Pseudomonas aeruginosa PA14_48730, Putative pirin protein

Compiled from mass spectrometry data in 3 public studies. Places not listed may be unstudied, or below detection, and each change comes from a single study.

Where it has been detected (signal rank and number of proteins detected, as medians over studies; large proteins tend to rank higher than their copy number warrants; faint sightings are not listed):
pellicle biofilm	#880 of 1800 (1 study)
cultured cells	#1600 of 2800 (3 studies, 1100 to 1700)

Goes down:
nutrient-replete growth vs 48 h nitrogen starvation [Pseudomonas aeruginosa UCBPP-PA14 cells in MOPS minimal medium]: 2-fold (n=4)